**Rattus norvegicus Serine/threonine-protein kinase BRSK2 (Brsk2) [D3ZML2]**

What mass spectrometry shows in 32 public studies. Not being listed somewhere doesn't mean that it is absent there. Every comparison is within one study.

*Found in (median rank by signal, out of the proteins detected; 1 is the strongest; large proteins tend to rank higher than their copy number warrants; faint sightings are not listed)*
* cerebellum molecular layer  #1200 of 5100 (1 study)
* cerebellar white matter  #1400 of 4900 (1 study)
* trigeminal ganglion  #1500 of 4800 (1 study)
* neurointermediate lobe of pituitary  #1900 of 7400 (2 studies, 1600 to 2300)
* lateral septum  #1600 of 3800 (1 study)
* hippocampus  #1900 of 4600 (8 studies, middle half 1800 to 2200)
* brain  #1600 of 3100 (6 studies, 1300 to 2600)
* frontal cortex  #2200 of 5800 (2 studies, 1500 to 3000)
* spinal cord  #2300 of 5500 (4 studies, 1000 to 3200)
* neocortex  #1800 of 3300 (1 study)
* medial amygdala  #2200 of 4500 (1 study)
* INS-1E cells  #3000 of 6300 (2 studies, 1700 to 4300)
* cortical neurons  #2700 of 4700 (1 study)
* medial prefrontal cortex  #2900 of 4500 (1 study)

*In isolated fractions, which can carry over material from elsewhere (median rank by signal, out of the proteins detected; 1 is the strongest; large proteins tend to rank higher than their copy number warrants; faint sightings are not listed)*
* brain, synaptic vesicles  #410 of 2300 (2 studies, 390 to 420)
* INS-1E cells, cytoplasm  #2000 of 6800 (1 study)

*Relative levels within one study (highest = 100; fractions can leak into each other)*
* fractions of INS-1E cells: cytoplasm 100, whole 32, membranes 7, nucleus 5

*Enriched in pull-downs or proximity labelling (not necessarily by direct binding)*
* wild-type 14-3-3 pull-down vs K49E mutant 14-3-3 pull-down, both with vehicle — GST-14-3-3 epsilon pull-downs from cortical neuron lysate of embryonic rats — quantified only in WT vehicle (n=3)

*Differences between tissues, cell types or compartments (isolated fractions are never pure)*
* synaptic vesicle fraction vs synaptosome fraction — Rattus norvegicus brain — 4.6-fold higher (n=3)
* cytoplasm vs total lysate — Rattus norvegicus INS-1E cells — 2.4-fold higher (n=3)
* membrane fraction vs total lysate — Rattus norvegicus INS-1E cells — 5.5-fold lower (n=3)
* nucleus vs total lysate — Rattus norvegicus INS-1E cells — 6.7-fold lower (n=3)